## p-Cresol glucuronide

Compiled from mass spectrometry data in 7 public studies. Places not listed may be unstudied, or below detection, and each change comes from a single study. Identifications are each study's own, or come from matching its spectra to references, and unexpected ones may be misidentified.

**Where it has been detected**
* blood serum (Homo sapiens) [3 studies]
* urine (Homo sapiens) [2 studies]
* blood serum (Homo sapiens with Plasmodium falciparum) [1 study]
* blood plasma (Mus musculus) [1 study]

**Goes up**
* Plasmodium falciparum malaria vs before infection — serum of children — 1.6-fold (n=99)
* 30 h after C. difficile challenge vs before challenge — cecal content of cefoperazone-treated adult C57BL/6 mice — 18-fold (n=7)
* conventional microbiota vs germ-free — urine of adult male Swiss Webster mice — 21-fold (n=3)

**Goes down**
* db/db diabetic vs db/m control, both at night (ZT17) — EDTA blood plasma of 10-month-old male db/db mice vs EDTA blood plasma of 10-month-old male db/m mice — 4.2-fold (n=3)